# Proteome of primary human foreskin fibroblasts cultured in low-glucose medium (vehicle control) (1 to 502 of 3519)

Human dermal fibroblasts from healthy foreskin were kept in low-glucose DMEM (1 g/L) and serum-starved in 0.25% fetal bovine serum. They were then given only the 0.1% DMSO vehicle for 24 hours, as the control for treatment with TOP-N53, a nitric oxide donor that also inhibits phosphodiesterase 5 and thereby raises cGMP. Total cell lysates were profiled by label-free mass spectrometry.

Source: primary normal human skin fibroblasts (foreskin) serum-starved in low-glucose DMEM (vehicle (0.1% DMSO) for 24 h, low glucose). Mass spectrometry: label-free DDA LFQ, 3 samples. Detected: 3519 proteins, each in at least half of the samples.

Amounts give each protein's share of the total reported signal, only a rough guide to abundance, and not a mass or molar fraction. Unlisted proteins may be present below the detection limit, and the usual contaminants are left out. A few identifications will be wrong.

| Symbol | Abundance (%) | Found in |
| --- | --- | --- |
| VIM | 3.5 | 3/3 |
| ACTG1 | 2.8 | 3/3 |
| FLNA | 2.1 | 3/3 |
| MYH9 | 2 | 3/3 |
| AHNAK | 2 | 3/3 |
| ANXA2/ANXA2P2 | 1.4 | 3/3 |
| PKM | 1.2 | 3/3 |
| PLEC | 1.1 | 3/3 |
| LMNA | 1 | 3/3 |
| GAPDH | 1 | 3/3 |
| ACTN4 | 1 | 3/3 |
| EEF1A1/EEF1A1P5 | 0.93 | 3/3 |
| TUBA1A/TUBA3E | 0.84 | 3/3 |
| TUBB4B | 0.8 | 3/3 |
| H4C1 | 0.76 | 3/3 |
| TLN1 | 0.74 | 3/3 |
| ANXA1 | 0.74 | 3/3 |
| LDHA | 0.72 | 3/3 |
| ANXA5 | 0.69 | 3/3 |
| LGALS1 | 0.65 | 3/3 |
| EEF2 | 0.56 | 3/3 |
| HSPA8 | 0.54 | 3/3 |
| ENO1 | 0.53 | 3/3 |
| MSN | 0.51 | 3/3 |
| HSPA5 | 0.5 | 3/3 |
| ACTN1 | 0.5 | 3/3 |
| ANXA6 | 0.5 | 3/3 |
| P4HB | 0.5 | 3/3 |
| TAGLN | 0.49 | 3/3 |
| HSP90B1 | 0.48 | 3/3 |
| SERPINH1 | 0.48 | 3/3 |
| CLTC | 0.48 | 3/3 |
| VCL | 0.46 | 3/3 |
| HSP90AA1 | 0.43 | 3/3 |
| TKT | 0.4 | 3/3 |
| PPIA | 0.39 | 3/3 |
| PDIA3 | 0.39 | 3/3 |
| ALDOA | 0.37 | 3/3 |
| CFL1 | 0.36 | 3/3 |
| ANPEP | 0.36 | 3/3 |
| ACTA2/ACTG2 | 0.36 | 3/3 |
| H2BC13/H2BC14/H2BC15/… | 0.36 | 3/3 |
| DYNC1H1 | 0.36 | 3/3 |
| TPI1 | 0.34 | 3/3 |
| ALDH1A1 | 0.34 | 3/3 |
| PFN1 | 0.34 | 3/3 |
| VCP | 0.33 | 3/3 |
| YWHAE | 0.32 | 3/3 |
| MYL6 | 0.32 | 3/3 |
| YWHAZ | 0.31 | 3/3 |
| PRDX1 | 0.31 | 3/3 |
| CKAP4 | 0.31 | 3/3 |
| PPIB | 0.31 | 3/3 |
| TPM4 | 0.3 | 3/3 |
| FN1 | 0.28 | 3/3 |
| IQGAP1 | 0.28 | 3/3 |
| TPM1 | 0.27 | 3/3 |
| TAGLN2 | 0.26 | 3/3 |
| CALR | 0.26 | 3/3 |
| ATP5F1B | 0.25 | 3/3 |
| HNRNPA2B1 | 0.24 | 3/3 |
| PRKDC | 0.24 | 3/3 |
| PGK1 | 0.24 | 3/3 |
| GANAB | 0.24 | 3/3 |
| HSP90AB1 | 0.24 | 3/3 |
| HSPB1 | 0.23 | 3/3 |
| H2AC14/H2AC12/H2AJ/… | 0.22 | 3/3 |
| CALD1 | 0.22 | 3/3 |
| H3-7 | 0.22 | 3/3 |
| FASN | 0.22 | 3/3 |
| COL6A3 | 0.21 | 3/3 |
| HNRNPK | 0.21 | 3/3 |
| CAP1 | 0.2 | 3/3 |
| MYO1C | 0.2 | 3/3 |
| FLNB | 0.2 | 3/3 |
| LDHB | 0.2 | 3/3 |
| COL1A1 | 0.2 | 3/3 |
| EIF4A1 | 0.2 | 3/3 |
| TUBB | 0.2 | 3/3 |
| KPNB1 | 0.19 | 3/3 |
| NME2/NME2P1 | 0.19 | 3/3 |
| S100A6 | 0.19 | 3/3 |
| KRT7 | 0.19 | 3/3 |
| PRDX6 | 0.18 | 3/3 |
| MYOF | 0.18 | 3/3 |
| G6PD | 0.18 | 3/3 |
| MYL12A/MYL12B | 0.18 | 3/3 |
| ATP5F1A | 0.18 | 3/3 |
| MDH2 | 0.17 | 3/3 |
| GDI2 | 0.17 | 3/3 |
| EHD2 | 0.17 | 3/3 |
| HSPD1 | 0.17 | 3/3 |
| RPL6 | 0.17 | 3/3 |
| UBA1 | 0.17 | 3/3 |
| GSN | 0.17 | 3/3 |
| PGAM1 | 0.16 | 3/3 |
| RPL4 | 0.16 | 3/3 |
| UGDH | 0.16 | 3/3 |
| SPTAN1 | 0.16 | 3/3 |
| CALM1 | 0.16 | 3/3 |
| PLS3 | 0.16 | 3/3 |
| ITGB1 | 0.16 | 3/3 |
| CAVIN1 | 0.16 | 3/3 |
| RPS3 | 0.16 | 3/3 |
| UCHL1 | 0.15 | 3/3 |
| EEF1G | 0.15 | 3/3 |
| PDIA6 | 0.15 | 3/3 |
| RACK1 | 0.15 | 3/3 |
| HSPA1B/HSPA1A | 0.15 | 3/3 |
| RPSA | 0.15 | 3/3 |
| THY1 | 0.15 | 3/3 |
| TMSB4X | 0.15 | 3/3 |
| SLC25A6 | 0.15 | 3/3 |
| RNH1 | 0.15 | 3/3 |
| CALU | 0.15 | 3/3 |
| FSCN1 | 0.14 | 3/3 |
| CLIC1 | 0.14 | 3/3 |
| MAP4 | 0.14 | 3/3 |
| MVP | 0.14 | 3/3 |
| WDR1 | 0.14 | 3/3 |
| HNRNPU | 0.14 | 3/3 |
| ACLY | 0.14 | 3/3 |
| CTSB | 0.13 | 3/3 |
| RRBP1 | 0.13 | 3/3 |
| TGM2 | 0.13 | 3/3 |
| TXN | 0.13 | 3/3 |
| PDIA4 | 0.13 | 3/3 |
| CYB5R3 | 0.13 | 3/3 |
| COL1A2 | 0.13 | 3/3 |
| TUBB6 | 0.13 | 3/3 |
| GPI | 0.13 | 3/3 |
| SPTBN1 | 0.13 | 3/3 |
| S100A11 | 0.12 | 3/3 |
| RTN4 | 0.12 | 3/3 |
| COPA | 0.12 | 3/3 |
| S100A4 | 0.12 | 3/3 |
| HNRNPA1/HNRNPA1L2 | 0.12 | 3/3 |
| NPM1 | 0.12 | 3/3 |
| RAN | 0.12 | 3/3 |
| ACTR3 | 0.12 | 3/3 |
| PHGDH | 0.12 | 3/3 |
| CANX | 0.12 | 3/3 |
| MYH10 | 0.12 | 3/3 |
| TNC | 0.12 | 3/3 |
| LRP1 | 0.12 | 3/3 |
| RPN1 | 0.12 | 3/3 |
| IPO5 | 0.12 | 3/3 |
| SND1 | 0.12 | 3/3 |
| MAP1B | 0.12 | 3/3 |
| DPYSL2 | 0.12 | 3/3 |
| RPS4X | 0.11 | 3/3 |
| GSTP1 | 0.11 | 3/3 |
| CAND1 | 0.11 | 3/3 |
| PPP2R1A | 0.11 | 3/3 |
| HNRNPM | 0.11 | 3/3 |
| XRCC6 | 0.11 | 3/3 |
| FKBP10 | 0.11 | 3/3 |
| RPLP0/RPLP0P6 | 0.11 | 3/3 |
| RPS12 | 0.11 | 3/3 |
| DDX39B | 0.11 | 3/3 |
| RPLP2 | 0.11 | 3/3 |
| COPG1 | 0.11 | 3/3 |
| EHD1 | 0.11 | 3/3 |
| DHX9 | 0.11 | 3/3 |
| TXNDC5 | 0.1 | 3/3 |
| PLIN3 | 0.1 | 3/3 |
| RPS9 | 0.1 | 3/3 |
| ITGA2 | 0.1 | 3/3 |
| SYNCRIP | 0.1 | 3/3 |
| CAV1 | 0.1 | 3/3 |
| CCT2 | 0.1 | 3/3 |
| HNRNPA3 | 0.1 | 3/3 |
| CCT8 | 0.1 | 3/3 |
| ZYX | 0.1 | 3/3 |
| CSE1L | 0.099 | 3/3 |
| AKAP12 | 0.099 | 3/3 |
| TUBA1C | 0.098 | 3/3 |
| H1-2 | 0.097 | 3/3 |
| TALDO1 | 0.097 | 3/3 |
| EEF1D | 0.096 | 3/3 |
| CCT3 | 0.095 | 3/3 |
| PSAP | 0.094 | 3/3 |
| XRCC5 | 0.094 | 3/3 |
| EIF5A/EIF5AL1 | 0.094 | 3/3 |
| RPS2 | 0.093 | 3/3 |
| PPP1CA | 0.093 | 3/3 |
| RPL7A | 0.093 | 3/3 |
| SFPQ | 0.093 | 3/3 |
| GCN1 | 0.092 | 3/3 |
| RPL7 | 0.092 | 3/3 |
| COL12A1 | 0.092 | 3/3 |
| RPN2 | 0.092 | 3/3 |
| RPS18 | 0.091 | 3/3 |
| ILF3 | 0.091 | 3/3 |
| AP2B1 | 0.09 | 3/3 |
| CD44 | 0.09 | 3/3 |
| RPS3A | 0.09 | 3/3 |
| HYOU1 | 0.089 | 3/3 |
| RPL3 | 0.089 | 3/3 |
| CSRP1 | 0.089 | 3/3 |
| LASP1 | 0.088 | 3/3 |
| FERMT2 | 0.088 | 3/3 |
| PRKCSH | 0.086 | 3/3 |
| SEPTIN2 | 0.086 | 3/3 |
| YWHAQ | 0.086 | 3/3 |
| LRRC59 | 0.086 | 3/3 |
| RPS13 | 0.086 | 3/3 |
| PCBP1 | 0.085 | 3/3 |
| NCL | 0.085 | 3/3 |
| ARPC1B | 0.084 | 3/3 |
| HDLBP | 0.083 | 3/3 |
| CLIC4 | 0.083 | 3/3 |
| CCT5 | 0.083 | 3/3 |
| COPB1 | 0.083 | 3/3 |
| FHL1 | 0.083 | 3/3 |
| ARF1/ARF3 | 0.083 | 3/3 |
| HNRNPD | 0.083 | 3/3 |
| ARPC2 | 0.083 | 3/3 |
| HSPA9 | 0.083 | 3/3 |
| AP2A1 | 0.082 | 3/3 |
| COL6A1 | 0.082 | 3/3 |
| ATP2B4 | 0.082 | 3/3 |
| HMGB1/HMGB1P1 | 0.082 | 3/3 |
| GNAI2 | 0.081 | 3/3 |
| CD59 | 0.081 | 3/3 |
| H1-5 | 0.081 | 3/3 |
| TUBB2A | 0.081 | 3/3 |
| EZR | 0.08 | 3/3 |
| HNRNPC | 0.08 | 3/3 |
| TCP1 | 0.08 | 3/3 |
| CCT7 | 0.079 | 3/3 |
| SLC25A3 | 0.079 | 3/3 |
| MIF | 0.079 | 3/3 |
| PABPC1/PABPC3 | 0.079 | 3/3 |
| ATP1A1 | 0.079 | 3/3 |
| CCT4 | 0.079 | 3/3 |
| ATP2A2 | 0.078 | 3/3 |
| PTBP1 | 0.078 | 3/3 |
| RPL10A | 0.078 | 3/3 |
| HNRNPH1 | 0.078 | 3/3 |
| PDCD6IP | 0.078 | 3/3 |
| RPL18 | 0.077 | 3/3 |
| TGFBI | 0.077 | 3/3 |
| CAPN2 | 0.077 | 3/3 |
| DDX17 | 0.076 | 3/3 |
| SEC31A | 0.076 | 3/3 |
| GARS1 | 0.076 | 3/3 |
| NQO1 | 0.076 | 3/3 |
| RPL13 | 0.076 | 3/3 |
| RPS8 | 0.075 | 3/3 |
| RPS16 | 0.075 | 3/3 |
| PSMD2 | 0.075 | 3/3 |
| ACTR2 | 0.075 | 3/3 |
| RCN3 | 0.075 | 3/3 |
| LGALS3 | 0.074 | 3/3 |
| ANXA11 | 0.073 | 3/3 |
| ESYT1 | 0.073 | 3/3 |
| RPS7 | 0.073 | 3/3 |
| PARK7 | 0.073 | 3/3 |
| RPS19 | 0.073 | 3/3 |
| RPL5 | 0.073 | 3/3 |
| RPS11 | 0.073 | 3/3 |
| EPRS1 | 0.072 | 3/3 |
| AARS1 | 0.072 | 3/3 |
| CTNNA1 | 0.072 | 3/3 |
| TMSB10 | 0.071 | 2/3 |
| CCT6A | 0.071 | 3/3 |
| RPL12 | 0.071 | 3/3 |
| CNN2 | 0.07 | 3/3 |
| HADHA | 0.07 | 3/3 |
| IPO7 | 0.069 | 3/3 |
| VAT1 | 0.069 | 3/3 |
| MTHFD1 | 0.069 | 3/3 |
| HSPA4 | 0.068 | 3/3 |
| SEPTIN11 | 0.068 | 3/3 |
| PDLIM7 | 0.068 | 3/3 |
| HSPB6 | 0.068 | 3/3 |
| RHOA | 0.068 | 3/3 |
| DDX3X | 0.068 | 3/3 |
| RPS20 | 0.068 | 3/3 |
| KRT19 | 0.067 | 3/3 |
| CORO1C | 0.067 | 3/3 |
| PFKP | 0.067 | 3/3 |
| RPL15 | 0.067 | 3/3 |
| MATR3 | 0.067 | 3/3 |
| EIF3A | 0.067 | 3/3 |
| SEPTIN9 | 0.066 | 3/3 |
| KIF5B | 0.066 | 3/3 |
| NIBAN2 | 0.066 | 3/3 |
| UBA52 | 0.066 | 3/3 |
| GNB1 | 0.066 | 3/3 |
| MDH1 | 0.066 | 3/3 |
| GSTO1 | 0.066 | 3/3 |
| EEF1B2 | 0.065 | 3/3 |
| COPB2 | 0.065 | 3/3 |
| ECHS1 | 0.065 | 3/3 |
| NONO | 0.065 | 3/3 |
| SEPTIN7 | 0.065 | 3/3 |
| VDAC1 | 0.064 | 3/3 |
| DSTN | 0.064 | 3/3 |
| TIMP3 | 0.064 | 3/3 |
| ADH5 | 0.064 | 3/3 |
| HNRNPL | 0.063 | 3/3 |
| CTSD | 0.063 | 3/3 |
| TPM3 | 0.063 | 3/3 |
| KRT18 | 0.063 | 3/3 |
| CAVIN3 | 0.062 | 3/3 |
| PGD | 0.061 | 3/3 |
| UGGT1 | 0.061 | 3/3 |
| EIF4G1 | 0.061 | 3/3 |
| RPS5 | 0.061 | 3/3 |
| NPEPPS | 0.061 | 3/3 |
| ACADVL | 0.061 | 3/3 |
| HK1 | 0.061 | 3/3 |
| AKR1B1 | 0.061 | 3/3 |
| ARPC4 | 0.06 | 3/3 |
| AKR1C1 | 0.06 | 3/3 |
| RPL30 | 0.06 | 3/3 |
| ARHGDIA | 0.059 | 3/3 |
| STIP1 | 0.059 | 3/3 |
| TXNRD1 | 0.059 | 3/3 |
| CBR1 | 0.059 | 3/3 |
| DBN1 | 0.059 | 3/3 |
| PCBP2 | 0.058 | 3/3 |
| XPO1 | 0.058 | 3/3 |
| NUMA1 | 0.058 | 3/3 |
| IDH2 | 0.058 | 3/3 |
| SURF4 | 0.057 | 3/3 |
| CRYAB | 0.057 | 3/3 |
| RPL14 | 0.057 | 3/3 |
| WARS1 | 0.057 | 3/3 |
| RAC1/RAC3 | 0.057 | 3/3 |
| NT5E | 0.057 | 3/3 |
| PEBP1 | 0.057 | 3/3 |
| GBE1 | 0.057 | 3/3 |
| PAPSS2 | 0.056 | 3/3 |
| LRPPRC | 0.056 | 3/3 |
| RAP1B/RAP1BL | 0.056 | 3/3 |
| ASPH | 0.056 | 3/3 |
| LMO7 | 0.055 | 3/3 |
| TPT1 | 0.055 | 3/3 |
| GLUD1/GLUD2 | 0.054 | 3/3 |
| CAPN1 | 0.054 | 3/3 |
| PHB2 | 0.054 | 3/3 |
| MARCKS | 0.054 | 3/3 |
| SH3BGRL3 | 0.054 | 3/3 |
| PRPF8 | 0.054 | 3/3 |
| PRDX2 | 0.054 | 3/3 |
| SEC23A | 0.054 | 3/3 |
| NES | 0.053 | 3/3 |
| GFPT1 | 0.053 | 3/3 |
| PRDX5 | 0.053 | 3/3 |
| LMNB2 | 0.052 | 3/3 |
| ARHGAP1 | 0.052 | 3/3 |
| EMILIN1 | 0.052 | 3/3 |
| CAPZB | 0.052 | 3/3 |
| PSMD11 | 0.052 | 3/3 |
| GOT2 | 0.052 | 3/3 |
| RPL8 | 0.052 | 3/3 |
| RARS1 | 0.052 | 3/3 |
| YWHAB | 0.052 | 3/3 |
| PSME1 | 0.052 | 3/3 |
| NME1 | 0.052 | 3/3 |
| LIMA1 | 0.052 | 3/3 |
| PDLIM5 | 0.052 | 3/3 |
| PA2G4 | 0.052 | 3/3 |
| CAPNS1 | 0.051 | 3/3 |
| SARS1 | 0.051 | 3/3 |
| LMNB1 | 0.051 | 3/3 |
| RCN1 | 0.051 | 3/3 |
| PSAT1 | 0.051 | 3/3 |
| DARS1 | 0.051 | 3/3 |
| AHCY | 0.051 | 3/3 |
| DDB1 | 0.05 | 3/3 |
| ATIC | 0.05 | 3/3 |
| TUFM | 0.05 | 3/3 |
| ILF2 | 0.05 | 3/3 |
| P4HA2 | 0.049 | 3/3 |
| KHSRP | 0.049 | 3/3 |
| RPL11 | 0.049 | 3/3 |
| SNRNP200 | 0.049 | 3/3 |
| RPL27 | 0.049 | 3/3 |
| P4HA1 | 0.049 | 3/3 |
| RPL10 | 0.049 | 3/3 |
| IARS1 | 0.048 | 3/3 |
| YWHAG | 0.048 | 3/3 |
| COL6A2 | 0.048 | 3/3 |
| TARS1 | 0.048 | 3/3 |
| STAT1 | 0.048 | 3/3 |
| CTTN | 0.048 | 3/3 |
| PHB1 | 0.048 | 3/3 |
| RAB1A | 0.048 | 3/3 |
| MRC2 | 0.047 | 3/3 |
| VDAC2 | 0.047 | 3/3 |
| RPL9 | 0.047 | 3/3 |
| ATL3 | 0.047 | 3/3 |
| TRIM28 | 0.047 | 3/3 |
| PRDX4 | 0.046 | 3/3 |
| HADHB | 0.046 | 3/3 |
| NARS1 | 0.046 | 3/3 |
| SHMT2 | 0.046 | 3/3 |
| THBS1 | 0.046 | 3/3 |
| PSMA7 | 0.046 | 3/3 |
| CDC42 | 0.046 | 3/3 |
| EIF2S3/EIF2S3B | 0.046 | 3/3 |
| UTRN | 0.045 | 3/3 |
| YARS1 | 0.045 | 3/3 |
| FKBP9 | 0.044 | 3/3 |
| DPYSL3 | 0.044 | 3/3 |
| PSMB1 | 0.044 | 3/3 |
| ARPC3 | 0.044 | 3/3 |
| PSMA1 | 0.044 | 3/3 |
| YWHAH | 0.044 | 3/3 |
| VPS35 | 0.044 | 3/3 |
| NAP1L1 | 0.044 | 3/3 |
| SERPINB2 | 0.043 | 3/3 |
| RPS17 | 0.043 | 3/3 |
| RPLP1 | 0.043 | 3/3 |
| UGP2 | 0.043 | 3/3 |
| CAPZA2 | 0.043 | 3/3 |
| VARS1 | 0.043 | 3/3 |
| CRABP2 | 0.042 | 3/3 |
| RPL23 | 0.042 | 3/3 |
| TUBB3 | 0.042 | 3/3 |
| PSMC2 | 0.042 | 3/3 |
| STT3A | 0.042 | 3/3 |
| CS | 0.042 | 3/3 |
| FHL2 | 0.041 | 3/3 |
| QARS1 | 0.041 | 3/3 |
| DDOST | 0.041 | 3/3 |
| SF3B1 | 0.041 | 3/3 |
| DDX1 | 0.041 | 3/3 |
| YBX1 | 0.041 | 3/3 |
| PSMC4 | 0.041 | 3/3 |
| ARCN1 | 0.041 | 3/3 |
| PYGB | 0.04 | 3/3 |
| RPS6 | 0.04 | 3/3 |
| EIF2S1 | 0.04 | 3/3 |
| RAB7A | 0.04 | 3/3 |
| HARS1 | 0.04 | 3/3 |
| B2M | 0.04 | 3/3 |
| MYLK | 0.04 | 3/3 |
| HUWE1 | 0.04 | 3/3 |
| SERBP1 | 0.04 | 3/3 |
| SOD1 | 0.039 | 3/3 |
| ACTR1A | 0.039 | 3/3 |
| CYFIP1 | 0.039 | 3/3 |
| ANXA4 | 0.039 | 3/3 |
| RPS15A | 0.039 | 3/3 |
| PAICS | 0.039 | 3/3 |
| UBR4 | 0.039 | 3/3 |
| PSMD1 | 0.039 | 3/3 |
| CSTB | 0.039 | 3/3 |
| ARF4 | 0.039 | 3/3 |
| TMEM43 | 0.039 | 3/3 |
| KTN1 | 0.038 | 3/3 |
| S100A13 | 0.038 | 3/3 |
| ILK | 0.038 | 3/3 |
| RPS25 | 0.038 | 3/3 |
| TUBA4A | 0.038 | 3/3 |
| SEC24D | 0.038 | 3/3 |
| SLC3A2 | 0.037 | 3/3 |
| DNM1L | 0.037 | 3/3 |
| SF3B3 | 0.037 | 3/3 |
| RPL18A | 0.037 | 3/3 |
| IDH1 | 0.037 | 3/3 |
| IMPDH2 | 0.037 | 3/3 |
| PSMA6 | 0.037 | 3/3 |
| ITGAV | 0.037 | 3/3 |
| ERP44 | 0.037 | 3/3 |
| NACA | 0.036 | 3/3 |
| RAB11B/RAB11A | 0.036 | 3/3 |
| H3C15/H3-4/H3C1/… | 0.036 | 3/3 |
| PPP1R12A | 0.036 | 3/3 |
| RPS14 | 0.036 | 3/3 |
| COTL1 | 0.036 | 3/3 |
| NNMT | 0.036 | 3/3 |
| STMN1 | 0.036 | 3/3 |
| P3H1 | 0.036 | 3/3 |
| PSMC5 | 0.036 | 3/3 |
| LAMP1 | 0.036 | 3/3 |
| APEX1 | 0.036 | 3/3 |
| CUL4B | 0.036 | 3/3 |
| UBE2N | 0.036 | 3/3 |
| ADAMTS1 | 0.036 | 3/3 |
| RTCB | 0.036 | 3/3 |
| PLOD1 | 0.036 | 3/3 |
| PRMT1 | 0.036 | 3/3 |
| RPS10/RPS10P5 | 0.036 | 3/3 |
| HSD17B4 | 0.035 | 3/3 |
| PSMD13 | 0.035 | 3/3 |
| OLA1 | 0.035 | 3/3 |
| GNG12 | 0.035 | 3/3 |
| ST13/ST13P5/ST13P4 | 0.035 | 3/3 |
| HNRNPR | 0.035 | 3/3 |
| PSMD3 | 0.035 | 3/3 |
| USP5 | 0.035 | 3/3 |
| GSTM3 | 0.035 | 3/3 |
| MAP1A | 0.035 | 3/3 |
| DHX15 | 0.035 | 3/3 |
| STRAP | 0.034 | 3/3 |
| PSMC1 | 0.034 | 3/3 |

Among the most abundant proteins are cytoskeletal and adhesion components: vimentin, actin, filamin-A, myosin-9, AHNAK, talin-1 and vinculin. A peptide group assigned to smooth-muscle actin (ACTA2/ACTG2) ranks among the top fifty, together with transgelin, which suggests that part of the culture has a myofibroblast-like contractile character. Glycolytic enzymes such as pyruvate kinase, GAPDH and lactate dehydrogenase A are also prominent. The three replicates are repeat cultures of cells from a single donor, not separate individuals.